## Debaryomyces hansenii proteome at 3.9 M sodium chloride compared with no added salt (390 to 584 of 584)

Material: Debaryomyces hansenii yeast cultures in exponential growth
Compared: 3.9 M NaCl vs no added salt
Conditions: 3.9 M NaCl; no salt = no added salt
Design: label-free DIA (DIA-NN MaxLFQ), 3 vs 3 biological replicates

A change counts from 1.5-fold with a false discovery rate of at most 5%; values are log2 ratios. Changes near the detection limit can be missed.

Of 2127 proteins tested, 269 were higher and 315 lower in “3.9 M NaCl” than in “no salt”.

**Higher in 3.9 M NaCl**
DEHA2G18260g – Mitochondrial thiamine pyrophosphate carrier 1 | +0.8, 3/3 agree
DEHA2E11286g – Poly(A) polymerase | +0.8, 3/3 agree
DEHA2G01254g – Methylenetetrahydrofolate reductase | +0.8, 3/3 agree
DEHA2G09416g – DEHA2G09416p | +0.8, 3/3 agree
DEHA2G02354g – DEHA2G02354p | +0.8, 3/3 agree
DEHA2A13838g – DEHA2A13838p | +0.8, 3/3 agree
DEHA2G22572g – DEHA2G22572p | +0.7, 3/3 agree
DEHA2G10516g – DEHA2G10516p | +0.7, 3/3 agree
DEHA2A07238g – DEHA2A07238p | +0.7, 3/3 agree
DEHA2C05148g – DEHA2C05148p | +0.7, 3/3 agree
DEHA2E14762g – Transcription initiation factor IIB | +0.7, 3/3 agree
DEHA2B08228g – DEHA2B08228p | +0.7, 3/3 agree
DEHA2E04906g – Clathrin heavy chain | +0.7, 3/3 agree
DEHA2C07502g – DEHA2C07502p | +0.7, 3/3 agree
ETR2 – Enoyl-[acyl-carrier-protein] reductase 2, mitochondrial | +0.7, 3/3 agree
CMC4 – Cx9C motif-containing protein 4, mitochondrial | +0.7, 3/3 agree
DEHA2F06006g – Ornithine aminotransferase | +0.7, 3/3 agree
DEHA2A05192g – DEHA2A05192p | +0.7, 3/3 agree
DEHA2D15664g – DEHA2D15664p | +0.7, 3/3 agree
DEHA2G24684g – DEHA2G24684p | +0.7, 3/3 agree
DEHA2B07788g – DEHA2B07788p | +0.7, 3/3 agree
DEHA2E13508g – DEHA2E13508p | +0.7, 3/3 agree
DEHA2G05324g – Mitochondrial thiamine pyrophosphate carrier 1 | +0.7, 3/3 agree
DEHA2E03388g – DEHA2E03388p | +0.7, 3/3 agree
DEHA2F02882g – DEHA2F02882p | +0.7, 3/3 agree
TFB3 – RNA polymerase II transcription factor B subunit 3 | +0.7, 3/3 agree
DEHA2F16236g – Cysteine synthase 1 | +0.7, 3/3 agree
SVF1 – Ceramide-binding protein SVF1 | +0.7, 3/3 agree
DEHA2F20086g – DEHA2F20086p | +0.7, 3/3 agree
DEHA2F05346g – Fumarate hydratase | +0.7, 3/3 agree
DEHA2F09438g – Ras-like protein 1 | +0.7, 3/3 agree
DEHA2A01606g – General transcription and DNA repair factor IIH | +0.7, 3/3 agree
DEHA2B13882g – DEHA2B13882p | +0.7, 3/3 agree
DEHA2F21758g – Peroxin-1 | +0.7, 3/3 agree
DEHA2E19206g – Alpha-MPP | +0.7, 3/3 agree
DEHA2C04708g – Aminomethyltransferase | +0.7, 3/3 agree
DEHA2D03388g – DEHA2D03388p | +0.7, 3/3 agree
DEHA2B15774g – 3'-phosphoadenylylsulfate reductase | +0.7, 3/3 agree
NMD4 – Nonsense-mediated decay protein 4 | +0.7, 3/3 agree
DEHA2A07700g – DEHA2A07700p | +0.7, 3/3 agree
DEHA2G05544g – HECT-type E3 ubiquitin transferase | +0.7, 3/3 agree
TIM10 – Mitochondrial import inner membrane translocase subunit TIM10 | +0.7, 3/3 agree
DEHA2C03014g – DEHA2C03014p | +0.7, 3/3 agree
DEHA2E19492g – DEHA2E19492p | +0.7, 3/3 agree
DEHA2B14212g – DEHA2B14212p | +0.7, 3/3 agree
BUR1 – Serine/threonine-protein kinase BUR1 | +0.7, 3/3 agree
DEHA2E12804g – Adenylyl-sulfate kinase | +0.7, 3/3 agree
IML2 – Inclusion body clearance protein IML2 | +0.6, 3/3 agree
SFH5 – Phosphatidylinositol transfer protein SFH5 | +0.6, 3/3 agree
DEHA2F21098g – Adenylyl cyclase-associated protein | +0.6, 3/3 agree
GLN1 – Glutamine synthetase | +0.6, 3/3 agree
DEHA2G13926g – DEHA2G13926p | +0.6, 3/3 agree
DEHA2E11748g – DEHA2E11748p | +0.6, 3/3 agree
DEHA2F14674g – Protein transport protein SEC22 | +0.6, 3/3 agree
DEHA2G05830g – DEHA2G05830p | +0.6, 3/3 agree
DEHA2B01144g – DEHA2B01144p | +0.6, 3/3 agree
DEHA2F15224g – Very long-chain fatty acid transport protein | +0.6, 3/3 agree
DEHA2F18766g – DnaJ homolog 1, mitochondrial | +0.6, 3/3 agree
DEHA2B14982g – DEHA2B14982p | +0.6, 3/3 agree
DEHA2E21956g – Trehalose-6-phosphate synthase | +0.6, 3/3 agree
DEHA2F25718g – DEHA2F25718p | +0.6, 3/3 agree
DEHA2F20394g – Citrate synthase | +0.6, 3/3 agree
DEHA2E02860g – Geranylgeranyl transferase type-2 subunit beta | +0.6, 3/3 agree
DEHA2D13464g – Peptidyl-prolyl cis-trans isomerase | +0.6, 3/3 agree
DEHA2A07634g – DEHA2A07634p | +0.6, 3/3 agree
DEHA2C14938g – DEHA2C14938p | +0.6, 3/3 agree
DEHA2D02574g – GTP-binding protein | +0.6, 3/3 agree
DEHA2E11814g – DEHA2E11814p | +0.6, 3/3 agree
DEHA2G05456g – DEHA2G05456p | +0.6, 3/3 agree
DEHA2G01232g – DEHA2G01232p | +0.6, 3/3 agree
SEY1 – Protein SEY1 | +0.6, 3/3 agree
DEHA2A02310g – DEHA2A02310p | +0.6, 3/3 agree
DEHA2B09658g – DEHA2B09658p | +0.6, 3/3 agree
DEHA2E08536g – DEHA2E08536p | +0.6, 3/3 agree
CCP1 – Cytochrome c peroxidase, mitochondrial | +0.6, 3/3 agree
DEHA2C08184g – DEHA2C08184p | +0.6, 3/3 agree

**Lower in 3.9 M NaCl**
BNA5 – Kynureninase | -0.8, 3/3 agree
DEHA2B01210g – DEHA2B01210p | -0.8, 3/3 agree
DEHA2E20614g – Putative transcription factor kapC | -0.8, 3/3 agree
DEHA2B10538g – U three protein 7 | -0.8, 3/3 agree
DEHA2G06314g – Nucleolar protein 56 | -0.8, 3/3 agree
DEHA2B05588g – DNA-directed RNA polymerase subunit | -0.8, 3/3 agree
DEHA2E14498g – DEHA2E14498p | -0.8, 3/3 agree
DEHA2E14806g – DEHA2E14806p | -0.8, 3/3 agree
DDI1 – DNA damage-inducible protein 1 | -0.8, 3/3 agree
DEHA2G17248g – Ribosomal RNA-processing protein 4 | -0.8, 3/3 agree
DEHA2D07040g – Urea amidolyase | -0.8, 3/3 agree
DEHA2F07304g – Ceramide very long chain fatty acid hydroxylase | -0.8, 3/3 agree
TIF6 – Eukaryotic translation initiation factor 6 | -0.8, 3/3 agree
DEHA2A11198g – Small ribosomal subunit protein uS10 | -0.8, 3/3 agree
DEHA2A10406g – DEHA2A10406p | -0.8, 3/3 agree
DEHA2B15180g – 60S ribosomal protein L8 | -0.8, 3/3 agree
DEHA2A03696g – DEHA2A03696p | -0.8, 3/3 agree
DEHA2G24530g – DEHA2G24530p | -0.8, 3/3 agree
DEHA2F15422g – DEHA2F15422p | -0.8, 3/3 agree
MAK5 – ATP-dependent RNA helicase MAK5 | -0.8, 3/3 agree
FPR3 – FK506-binding protein 3 | -0.8, 3/3 agree
DEHA2F23848g – DEHA2F23848p | -0.8, 3/3 agree
DEHA2F22902g – DNA-directed RNA polymerase subunit beta | -0.8, 3/3 agree
DEHA2E13486g – DEHA2E13486p | -0.8, 3/3 agree
DEHA2G04092g – DEHA2G04092p | -0.8, 3/3 agree
DEHA2B05412g – DEHA2B05412p | -0.8, 3/3 agree
DEHA2F15246g – DEHA2F15246p | -0.7, 3/3 agree
DEHA2G13860g – DEHA2G13860p | -0.7, 3/3 agree
DEHA2G12870g – Pyruvate dehydrogenase E1 component subunit alpha | -0.7, 3/3 agree
DPB2 – DNA polymerase epsilon subunit B | -0.7, 3/3 agree
DEHA2B11242g – DEHA2B11242p | -0.7, 3/3 agree
DEHA2A09658g – DEHA2A09658p | -0.7, 3/3 agree
DEHA2F22594g – DEHA2F22594p | -0.7, 3/3 agree
DEHA2G07898g – Guanylate kinase | -0.7, 3/3 agree
NOP7 – Pescadillo homolog | -0.7, 3/3 agree
DEHA2B04686g – 40S ribosomal protein S26 | -0.7, 3/3 agree
DEHA2G18854g – Lipoyl synthase, mitochondrial | -0.7, 3/3 agree
NOP1 – rRNA 2'-O-methyltransferase fibrillarin | -0.7, 3/3 agree
DEHA2A09966g – DEHA2A09966p | -0.7, 3/3 agree
DEHA2E17204g – tRNA (guanine(26)-N(2))-dimethyltransferase | -0.7, 3/3 agree
DEHA2G24706g – Arginase | -0.7, 3/3 agree
DEHA2G11748g – H/ACA ribonucleoprotein complex subunit CBF5 | -0.7, 3/3 agree
DEHA2E22946g – DEHA2E22946p | -0.7, 3/3 agree
DEHA2F14784g – Cell division control protein 31 | -0.7, 3/3 agree
RPS0 – Small ribosomal subunit protein uS2 | -0.7, 3/3 agree
DEHA2A05654g – Acetyltransferase component of pyruvate dehydrogenase complex | -0.7, 3/3 agree
DEHA2F18172g – DEHA2F18172p | -0.7, 3/3 agree
DEHA2F08294g – DEHA2F08294p | -0.7, 3/3 agree
DEHA2F25784g – DEHA2F25784p | -0.7, 3/3 agree
DEHA2G22770g – Small ribosomal subunit protein uS3 | -0.7, 3/3 agree
DEHA2A02926g – 3-hydroxy-3-methylglutaryl coenzyme A synthase | -0.7, 3/3 agree
DEHA2G04356g – DEHA2G04356p | -0.7, 3/3 agree
DEHA2A09460g – Small ribosomal subunit protein uS5 | -0.7, 3/3 agree
DEHA2B08096g – Ribose-phosphate diphosphokinase | -0.7, 3/3 agree
DEHA2C13794g – DEHA2C13794p | -0.7, 3/3 agree
DEHA2B02090g – DEHA2B02090p | -0.7, 3/3 agree
DEHA2C04884g – DEHA2C04884p | -0.7, 3/3 agree
DEHA2A02574g – Protein PBDC1 homolog | -0.7, 3/3 agree
DEHA2F22726g – DEHA2F22726p | -0.7, 3/3 agree
DRE2 – Fe-S cluster assembly protein DRE2 | -0.7, 3/3 agree
RPS1B/RPS1A – Small ribosomal subunit protein eS1B | -0.7, 3/3 agree
RPS16 – Small ribosomal subunit protein uS9 | -0.7, 3/3 agree
DEHA2A07282g – DEHA2A07282p | -0.7, 3/3 agree
DEHA2F01518g – DEHA2F01518p | -0.7, 3/3 agree
TRM8 – tRNA (guanine-N(7)-)-methyltransferase | -0.7, 3/3 agree
RPS6 – Small ribosomal subunit protein eS6 | -0.7, 3/3 agree
COQ5 – 2-methoxy-6-polyprenyl-1,4-benzoquinol methylase, mitochondrial | -0.7, 3/3 agree
DEHA2F26268g – DEHA2F26268p | -0.7, 3/3 agree
DEHA2D13222g – Homocitrate synthase | -0.7, 3/3 agree
DEHA2C09614g – DEHA2C09614p | -0.7, 3/3 agree
GLC3 – 1,4-alpha-glucan-branching enzyme | -0.7, 3/3 agree
DEHA2G22792g – Formylglycinamide ribonucleotide amidotransferase | -0.7, 3/3 agree
DEHA2A11044g – non-chaperonin molecular chaperone ATPase | -0.7, 3/3 agree
DEHA2G09702g – DEHA2G09702p | -0.7, 3/3 agree
NOP58 – Nucleolar protein 58 | -0.7, 3/3 agree
DEHA2F08514g – Homocitrate synthase | -0.6, 3/3 agree
DEHA2D11110g – DEHA2D11110p | -0.6, 3/3 agree
DEHA2G23166g – DEHA2G23166p | -0.6, 3/3 agree
DEHA2D09372g – 3-hydroxy-3-methylglutaryl coenzyme A reductase | -0.6, 3/3 agree
DEHA2D08536g – 60S ribosomal protein L13 | -0.6, 3/3 agree
DEHA2E01738g – DNA topoisomerase 2 | -0.6, 3/3 agree
DEHA2D17908g – Ribose-phosphate diphosphokinase | -0.6, 3/3 agree
DEHA2B12584g – DEHA2B12584p | -0.6, 3/3 agree
DEHA2E14146g – KRR1 small subunit processome component | -0.6, 3/3 agree
DIM1 – Dimethyladenosine transferase | -0.6, 3/3 agree
DEHA2F11880g – Mitochondrial thiamine pyrophosphate carrier 1 | -0.6, 3/3 agree
NAT10 – RNA cytidine acetyltransferase | -0.6, 3/3 agree
DEHA2F10450g – Glutamate decarboxylase | -0.6, 3/3 agree
RPL3 – Large ribosomal subunit protein uL3 | -0.6, 3/3 agree
DEHA2E15620g – Midasin | -0.6, 3/3 agree
TPI1 – Triosephosphate isomerase | -0.6, 3/3 agree
DEHA2C11440g – DEHA2C11440p | -0.6, 3/3 agree
UTP25 – U3 small nucleolar RNA-associated protein 25 | -0.6, 3/3 agree
DEHA2D17512g – DEHA2D17512p | -0.6, 3/3 agree
PAM16 – Mitochondrial import inner membrane translocase subunit TIM16 | -0.6, 3/3 agree
DEHA2A02838g – DEHA2A02838p | -0.6, 3/3 agree
DEHA2C04334g – 60S ribosome subunit biogenesis protein NIP7 | -0.6, 3/3 agree
YTM1 – Ribosome biogenesis protein YTM1 | -0.6, 3/3 agree
DEHA2G03718g – 40S ribosomal protein S24 | -0.6, 3/3 agree
DEHA2F23430g – DEHA2F23430p | -0.6, 3/3 agree
DEHA2F22242g – 60S acidic ribosomal protein P0 | -0.6, 3/3 agree
DEHA2C02046g – DEHA2C02046p | -0.6, 3/3 agree
DUS3 – tRNA-dihydrouridine(47) synthase [NAD(P)(+)] | -0.6, 3/3 agree
DEHA2G09548g – Tryptophanyl-tRNA synthetase | -0.6, 3/3 agree
DEHA2F24288g – DEHA2F24288p | -0.6, 3/3 agree
DEHA2G15466g – Small ribosomal subunit protein uS11 | -0.6, 3/3 agree
DEHA2C01870g – 1,3-beta-D-glucan-UDP glucosyltransferase | -0.6, 3/3 agree
DEHA2F22770g – DEHA2F22770p | -0.6, 3/3 agree
DEHA2D04664g – DEHA2D04664p | -0.6, 3/3 agree
DEHA2E09966g – DEHA2E09966p | -0.6, 3/3 agree
DEHA2C16962g – DEHA2C16962p | -0.6, 3/3 agree
DBP9 – ATP-dependent RNA helicase DBP9 | -0.6, 3/3 agree
DEHA2A05412g – Lysyl-tRNA synthetase | -0.6, 3/3 agree
DEHA2D11264g – DEHA2D11264p | -0.6, 3/3 agree
RPL7 – Large ribosomal subunit protein uL30 | -0.6, 3/3 agree
RPL24 – Large ribosomal subunit protein eL24 | -0.6, 3/3 agree
DEHA2F13156g – Glucose-6-phosphate isomerase | -0.6, 3/3 agree
DEHA2G04994g – DEHA2G04994p | -0.6, 3/3 agree
DEHA2F12144g – DEHA2F12144p | -0.6, 3/3 agree